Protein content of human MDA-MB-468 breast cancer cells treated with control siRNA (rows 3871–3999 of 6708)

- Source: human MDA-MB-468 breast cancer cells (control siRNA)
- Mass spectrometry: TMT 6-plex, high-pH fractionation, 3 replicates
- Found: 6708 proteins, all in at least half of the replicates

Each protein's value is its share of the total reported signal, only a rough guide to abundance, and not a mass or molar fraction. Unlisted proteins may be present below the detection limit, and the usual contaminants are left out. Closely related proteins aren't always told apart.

{"Rank": 3871, "Symbol": "SENP3", "Protein": "Sentrin-specific protease 3", "Abundance (ppm)": 34}
{"Rank": 3872, "Symbol": "PANK2", "Protein": "Pantothenate kinase 2, mitochondrial", "Abundance (ppm)": 34}
{"Rank": 3873, "Symbol": "AAMP", "Protein": "Angio-associated migratory cell protein", "Abundance (ppm)": 34}
{"Rank": 3874, "Symbol": "PHACTR4", "Protein": "Phosphatase and actin regulator 4", "Abundance (ppm)": 34}
{"Rank": 3875, "Symbol": "LSM7", "Protein": "U6 snRNA-associated Sm-like protein LSm7", "Abundance (ppm)": 34}
{"Rank": 3876, "Symbol": "ATF1", "Protein": "Cyclic AMP-dependent transcription factor ATF-1", "Abundance (ppm)": 34}
{"Rank": 3877, "Symbol": "ATG5", "Protein": "Autophagy protein 5", "Abundance (ppm)": 34}
{"Rank": 3878, "Symbol": "CLYBL", "Protein": "Citramalyl-CoA lyase, mitochondrial", "Abundance (ppm)": 34}
{"Rank": 3879, "Symbol": "CHD1L", "Protein": "Chromodomain-helicase-DNA-binding protein 1-like", "Abundance (ppm)": 34}
{"Rank": 3880, "Symbol": "PEX6", "Protein": "Peroxisomal ATPase PEX6", "Abundance (ppm)": 34}
{"Rank": 3881, "Symbol": "VTCN1", "Protein": "V-set domain-containing T-cell activation inhibitor 1", "Abundance (ppm)": 34}
{"Rank": 3882, "Symbol": "CBLC", "Protein": "E3 ubiquitin-protein ligase CBL-C", "Abundance (ppm)": 34}
{"Rank": 3883, "Symbol": "BDH2", "Protein": "Dehydrogenase/reductase SDR family member 6", "Abundance (ppm)": 34}
{"Rank": 3884, "Symbol": "HMG20B", "Protein": "SWI/SNF-related matrix-associated actin-dependent regulator of chromatin subfamily E member 1-related", "Abundance (ppm)": 34}
{"Rank": 3885, "Symbol": "SLC6A9", "Protein": "Sodium- and chloride-dependent glycine transporter 1", "Abundance (ppm)": 34}
{"Rank": 3886, "Symbol": "MPHOSPH6", "Protein": "M-phase phosphoprotein 6", "Abundance (ppm)": 34}
{"Rank": 3887, "Symbol": "NDUFS7", "Protein": "NADH dehydrogenase [ubiquinone] iron-sulfur protein 7, mitochondrial", "Abundance (ppm)": 34}
{"Rank": 3888, "Symbol": "MTCL1", "Protein": "Microtubule cross-linking factor 1", "Abundance (ppm)": 34}
{"Rank": 3889, "Symbol": "TMEM38B", "Protein": "Trimeric intracellular cation channel type B", "Abundance (ppm)": 34}
{"Rank": 3890, "Symbol": "N4BP1", "Protein": "NEDD4-binding protein 1", "Abundance (ppm)": 34}
{"Rank": 3891, "Symbol": "TIMM10", "Protein": "Mitochondrial import inner membrane translocase subunit Tim10", "Abundance (ppm)": 34}
{"Rank": 3892, "Symbol": "GINS1", "Protein": "DNA replication complex GINS protein PSF1", "Abundance (ppm)": 34}
{"Rank": 3893, "Symbol": "STX12", "Protein": "Syntaxin-12", "Abundance (ppm)": 34}
{"Rank": 3894, "Symbol": "ACAP2", "Protein": "Arf-GAP with coiled-coil, ANK repeat and PH domain-containing protein 2", "Abundance (ppm)": 34}
{"Rank": 3895, "Symbol": "SPIN1", "Protein": "Spindlin-1", "Abundance (ppm)": 34}
{"Rank": 3896, "Symbol": "MEN1", "Protein": "Menin", "Abundance (ppm)": 34}
{"Rank": 3897, "Symbol": "CASK", "Protein": "Peripheral plasma membrane protein CASK", "Abundance (ppm)": 34}
{"Rank": 3898, "Symbol": "RICTOR", "Protein": "Rapamycin-insensitive companion of mTOR", "Abundance (ppm)": 34}
{"Rank": 3899, "Symbol": "WDR91", "Protein": "WD repeat-containing protein 91", "Abundance (ppm)": 34}
{"Rank": 3900, "Symbol": "NUDT9", "Protein": "ADP-ribose pyrophosphatase, mitochondrial", "Abundance (ppm)": 34}
{"Rank": 3901, "Symbol": "PDCD2L", "Protein": "Programmed cell death protein 2-like", "Abundance (ppm)": 34}
{"Rank": 3902, "Symbol": "POLB", "Protein": "DNA polymerase beta", "Abundance (ppm)": 34}
{"Rank": 3903, "Symbol": "GINS3", "Protein": "DNA replication complex GINS protein PSF3", "Abundance (ppm)": 33}
{"Rank": 3904, "Symbol": "OVCA2", "Protein": "Esterase OVCA2", "Abundance (ppm)": 33}
{"Rank": 3905, "Symbol": "SF3B5", "Protein": "Splicing factor 3B subunit 5", "Abundance (ppm)": 33}
{"Rank": 3906, "Symbol": "TGFB2", "Protein": "Transforming growth factor beta-2 proprotein", "Abundance (ppm)": 33}
{"Rank": 3907, "Symbol": "VPS4A", "Protein": "Vacuolar protein sorting-associated protein 4A", "Abundance (ppm)": 33}
{"Rank": 3908, "Symbol": "TAF9B", "Protein": "Transcription initiation factor TFIID subunit 9B", "Abundance (ppm)": 33}
{"Rank": 3909, "Symbol": "ANKRD27", "Protein": "Ankyrin repeat domain-containing protein 27", "Abundance (ppm)": 33}
{"Rank": 3910, "Symbol": "BAG5", "Protein": "BAG family molecular chaperone regulator 5", "Abundance (ppm)": 33}
{"Rank": 3911, "Symbol": "ALAS1", "Protein": "5-aminolevulinate synthase, non-specific, mitochondrial", "Abundance (ppm)": 33}
{"Rank": 3912, "Symbol": "INTS10", "Protein": "Integrator complex subunit 10", "Abundance (ppm)": 33}
{"Rank": 3913, "Symbol": "NCAPD3", "Protein": "Condensin-2 complex subunit D3", "Abundance (ppm)": 33}
{"Rank": 3914, "Symbol": "TMEM230", "Protein": "Transmembrane protein 230", "Abundance (ppm)": 33}
{"Rank": 3915, "Symbol": "CENPB", "Protein": "Major centromere autoantigen B", "Abundance (ppm)": 33}
{"Rank": 3916, "Symbol": "EIF1AD", "Protein": "Probable RNA-binding protein EIF1AD", "Abundance (ppm)": 33}
{"Rank": 3917, "Symbol": "ARHGAP17", "Protein": "Rho GTPase-activating protein 17", "Abundance (ppm)": 33}
{"Rank": 3918, "Symbol": "HTRA2", "Protein": "Serine protease HTRA2, mitochondrial", "Abundance (ppm)": 33}
{"Rank": 3919, "Symbol": "SBNO1", "Protein": "Protein strawberry notch homolog 1", "Abundance (ppm)": 33}
{"Rank": 3920, "Symbol": "PAIP2", "Protein": "Polyadenylate-binding protein-interacting protein 2", "Abundance (ppm)": 33}
{"Rank": 3921, "Symbol": "KCTD1", "Protein": "BTB/POZ domain-containing protein KCTD1", "Abundance (ppm)": 33}
{"Rank": 3922, "Symbol": "C11orf98", "Protein": "Uncharacterized protein C11orf98", "Abundance (ppm)": 33}
{"Rank": 3923, "Symbol": "CEP170B", "Protein": "Centrosomal protein of 170 kDa protein B", "Abundance (ppm)": 33}
{"Rank": 3924, "Symbol": "SLC38A1", "Protein": "Sodium-coupled neutral amino acid transporter 1", "Abundance (ppm)": 33}
{"Rank": 3925, "Symbol": "RB1CC1", "Protein": "RB1-inducible coiled-coil protein 1", "Abundance (ppm)": 33}
{"Rank": 3926, "Symbol": "ACADS", "Protein": "Short-chain specific acyl-CoA dehydrogenase, mitochondrial", "Abundance (ppm)": 33}
{"Rank": 3927, "Symbol": "WWOX", "Protein": "WW domain-containing oxidoreductase", "Abundance (ppm)": 33}
{"Rank": 3928, "Symbol": "NCS1", "Protein": "Neuronal calcium sensor 1", "Abundance (ppm)": 33}
{"Rank": 3929, "Symbol": "POU2F1", "Protein": "POU domain, class 2, transcription factor 1", "Abundance (ppm)": 33}
{"Rank": 3930, "Symbol": "ATF2", "Protein": "Cyclic AMP-dependent transcription factor ATF-2", "Abundance (ppm)": 33}
{"Rank": 3931, "Symbol": "ERAL1", "Protein": "GTPase Era, mitochondrial", "Abundance (ppm)": 33}
{"Rank": 3932, "Symbol": "RIOX1", "Protein": "Ribosomal oxygenase 1", "Abundance (ppm)": 33}
{"Rank": 3933, "Symbol": "MSH3", "Protein": "DNA mismatch repair protein Msh3", "Abundance (ppm)": 33}
{"Rank": 3934, "Symbol": "NDUFS5", "Protein": "NADH dehydrogenase [ubiquinone] iron-sulfur protein 5", "Abundance (ppm)": 33}
{"Rank": 3935, "Symbol": "SNRNP27", "Protein": "U4/U6.U5 small nuclear ribonucleoprotein 27 kDa protein", "Abundance (ppm)": 33}
{"Rank": 3936, "Symbol": "GRHL1", "Protein": "Grainyhead-like protein 1 homolog", "Abundance (ppm)": 33}
{"Rank": 3937, "Symbol": "MEMO1", "Protein": "Protein MEMO1", "Abundance (ppm)": 33}
{"Rank": 3938, "Symbol": "SLX9", "Protein": "Ribosome biogenesis protein SLX9 homolog", "Abundance (ppm)": 33}
{"Rank": 3939, "Symbol": "MCCC1", "Protein": "Methylcrotonoyl-CoA carboxylase subunit alpha, mitochondrial", "Abundance (ppm)": 33}
{"Rank": 3940, "Symbol": "ITGB5", "Protein": "Integrin beta-5", "Abundance (ppm)": 33}
{"Rank": 3941, "Symbol": "BCL10", "Protein": "B-cell lymphoma/leukemia 10", "Abundance (ppm)": 33}
{"Rank": 3942, "Symbol": "ACP2", "Protein": "Lysosomal acid phosphatase", "Abundance (ppm)": 33}
{"Rank": 3943, "Symbol": "CCDC134", "Protein": "Coiled-coil domain-containing protein 134", "Abundance (ppm)": 33}
{"Rank": 3944, "Symbol": "NPM3", "Protein": "Nucleoplasmin-3", "Abundance (ppm)": 33}
{"Rank": 3945, "Symbol": "PREPL", "Protein": "Prolyl endopeptidase-like", "Abundance (ppm)": 32}
{"Rank": 3946, "Symbol": "OSBPL11", "Protein": "Oxysterol-binding protein-related protein 11", "Abundance (ppm)": 32}
{"Rank": 3947, "Symbol": "TNS1", "Protein": "Tensin-1", "Abundance (ppm)": 32}
{"Rank": 3948, "Symbol": "MAN1B1", "Protein": "Endoplasmic reticulum mannosyl-oligosaccharide 1,2-alpha-mannosidase", "Abundance (ppm)": 32}
{"Rank": 3949, "Symbol": "MTO1", "Protein": "5-taurinomethyluridine-[tRNA] synthase subunit MTO1, mitochondrial", "Abundance (ppm)": 32}
{"Rank": 3950, "Symbol": "PAXBP1", "Protein": "PAX3- and PAX7-binding protein 1", "Abundance (ppm)": 32}
{"Rank": 3951, "Symbol": "BPTF", "Protein": "Nucleosome-remodeling factor subunit BPTF", "Abundance (ppm)": 32}
{"Rank": 3952, "Symbol": "ELMO3", "Protein": "Engulfment and cell motility protein 3", "Abundance (ppm)": 32}
{"Rank": 3953, "Symbol": "CERS4", "Protein": "Ceramide synthase 4", "Abundance (ppm)": 32}
{"Rank": 3954, "Symbol": "CDS2", "Protein": "Phosphatidate cytidylyltransferase 2", "Abundance (ppm)": 32}
{"Rank": 3955, "Symbol": "XXYLT1", "Protein": "Xyloside xylosyltransferase 1", "Abundance (ppm)": 32}
{"Rank": 3956, "Symbol": "GFM2", "Protein": "Ribosome-releasing factor 2, mitochondrial", "Abundance (ppm)": 32}
{"Rank": 3957, "Symbol": "PTPMT1", "Protein": "Phosphatidylglycerophosphatase and protein-tyrosine phosphatase 1", "Abundance (ppm)": 32}
{"Rank": 3958, "Symbol": "CD151", "Protein": "CD151 antigen", "Abundance (ppm)": 32}
{"Rank": 3959, "Symbol": "MBOAT2", "Protein": "Membrane-bound glycerophospholipid O-acyltransferase 2", "Abundance (ppm)": 32}
{"Rank": 3960, "Symbol": "HACD2", "Protein": "Very-long-chain (3R)-3-hydroxyacyl-CoA dehydratase 2", "Abundance (ppm)": 32}
{"Rank": 3961, "Symbol": "C1orf198", "Protein": "Uncharacterized protein C1orf198", "Abundance (ppm)": 32}
{"Rank": 3962, "Symbol": "GLT8D1", "Protein": "Glycosyltransferase 8 domain-containing protein 1", "Abundance (ppm)": 32}
{"Rank": 3963, "Symbol": "SDAD1", "Protein": "Protein SDA1 homolog", "Abundance (ppm)": 32}
{"Rank": 3964, "Symbol": "SLC6A14", "Protein": "Sodium- and chloride-dependent neutral and basic amino acid transporter B(0+)", "Abundance (ppm)": 32}
{"Rank": 3965, "Symbol": "SHCBP1", "Protein": "SHC SH2 domain-binding protein 1", "Abundance (ppm)": 32}
{"Rank": 3966, "Symbol": "SMARCD1", "Protein": "SWI/SNF-related matrix-associated actin-dependent regulator of chromatin subfamily D member 1", "Abundance (ppm)": 32}
{"Rank": 3967, "Symbol": "CASP4", "Protein": "Caspase-4", "Abundance (ppm)": 32}
{"Rank": 3968, "Symbol": "CTDP1", "Protein": "RNA polymerase II subunit A C-terminal domain phosphatase", "Abundance (ppm)": 32}
{"Rank": 3969, "Symbol": "DCAF13", "Protein": "DDB1- and CUL4-associated factor 13", "Abundance (ppm)": 32}
{"Rank": 3970, "Symbol": "ECD", "Protein": "Protein ecdysoneless homolog", "Abundance (ppm)": 32}
{"Rank": 3971, "Symbol": "CASP3", "Protein": "Caspase-3", "Abundance (ppm)": 32}
{"Rank": 3972, "Symbol": "MGP", "Protein": "Matrix Gla protein", "Abundance (ppm)": 32}
{"Rank": 3973, "Symbol": "FAAH", "Protein": "Fatty-acid amide hydrolase 1", "Abundance (ppm)": 32}
{"Rank": 3974, "Symbol": "FZD6", "Protein": "Frizzled-6", "Abundance (ppm)": 32}
{"Rank": 3975, "Symbol": "ZFP36L1", "Protein": "mRNA decay activator protein ZFP36L1", "Abundance (ppm)": 32}
{"Rank": 3976, "Symbol": "DTNB", "Protein": "Dystrobrevin beta", "Abundance (ppm)": 32}
{"Rank": 3977, "Symbol": "GBE1", "Protein": "1,4-alpha-glucan-branching enzyme", "Abundance (ppm)": 32}
{"Rank": 3978, "Symbol": "MBD3", "Protein": "Methyl-CpG-binding domain protein 3", "Abundance (ppm)": 32}
{"Rank": 3979, "Symbol": "GRAMD1A", "Protein": "GRAM domain-containing protein 1A", "Abundance (ppm)": 32}
{"Rank": 3980, "Symbol": "PIK3CB", "Protein": "Phosphatidylinositol 4,5-bisphosphate 3-kinase catalytic subunit beta isoform", "Abundance (ppm)": 32}
{"Rank": 3981, "Symbol": "CNOT7", "Protein": "CCR4-NOT transcription complex subunit 7", "Abundance (ppm)": 32}
{"Rank": 3982, "Symbol": "NUDT19", "Protein": "Acyl-coenzyme A diphosphatase NUDT19", "Abundance (ppm)": 32}
{"Rank": 3983, "Symbol": "AKT2", "Protein": "RAC-beta serine/threonine-protein kinase", "Abundance (ppm)": 32}
{"Rank": 3984, "Symbol": "LAMA5", "Protein": "Laminin subunit alpha-5", "Abundance (ppm)": 32}
{"Rank": 3985, "Symbol": "CREG1", "Protein": "Protein CREG1", "Abundance (ppm)": 32}
{"Rank": 3986, "Symbol": "MT-ND1", "Protein": "NADH-ubiquinone oxidoreductase chain 1", "Abundance (ppm)": 32}
{"Rank": 3987, "Symbol": "MTRR", "Protein": "Methionine synthase reductase", "Abundance (ppm)": 32}
{"Rank": 3988, "Symbol": "GTF2H4", "Protein": "General transcription factor IIH subunit 4", "Abundance (ppm)": 32}
{"Rank": 3989, "Symbol": "GTPBP2", "Protein": "GTP-binding protein 2", "Abundance (ppm)": 32}
{"Rank": 3990, "Symbol": "TMEM30A", "Protein": "Cell cycle control protein 50A", "Abundance (ppm)": 32}
{"Rank": 3991, "Symbol": "ARID1B", "Protein": "AT-rich interactive domain-containing protein 1B", "Abundance (ppm)": 32}
{"Rank": 3992, "Symbol": "IKBKB", "Protein": "Inhibitor of nuclear factor kappa-B kinase subunit beta", "Abundance (ppm)": 32}
{"Rank": 3993, "Symbol": "MIF4GD", "Protein": "MIF4G domain-containing protein", "Abundance (ppm)": 32}
{"Rank": 3994, "Symbol": "MGMT", "Protein": "Methylated-DNA--protein-cysteine methyltransferase", "Abundance (ppm)": 32}
{"Rank": 3995, "Symbol": "FLYWCH2", "Protein": "FLYWCH family member 2", "Abundance (ppm)": 32}
{"Rank": 3996, "Symbol": "GPHN", "Protein": "Gephyrin", "Abundance (ppm)": 32}
{"Rank": 3997, "Symbol": "IFI44L", "Protein": "Interferon-induced protein 44-like", "Abundance (ppm)": 32}
{"Rank": 3998, "Symbol": "BPGM", "Protein": "Bisphosphoglycerate mutase", "Abundance (ppm)": 32}
{"Rank": 3999, "Symbol": "RAB5IF", "Protein": "GEL complex subunit OPTI", "Abundance (ppm)": 32}